**Os01g0174300 NADH-cytochrome b5 reductase, Oryza sativa**

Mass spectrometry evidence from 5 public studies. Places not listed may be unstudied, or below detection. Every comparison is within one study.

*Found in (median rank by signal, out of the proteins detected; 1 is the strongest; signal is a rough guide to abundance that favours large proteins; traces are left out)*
• cultured cells | no. 240 of 1900 (1 study)
• seedling | no. 720 of 4200 (1 study)
• leaf | no. 1100 of 7500 (3 studies, 860 to 2000)
• seed | no. 2100 of 6000 (1 study)

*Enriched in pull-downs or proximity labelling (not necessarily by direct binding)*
• pull-down from GPX1-overexpressing line vs wild type [pull-downs from native extracts of 2-week-old rice seedlings]: 5.1-fold (n=3)

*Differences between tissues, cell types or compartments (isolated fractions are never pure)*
• seed vs leaf [Oryza sativa]: 2.9-fold lower (n=3)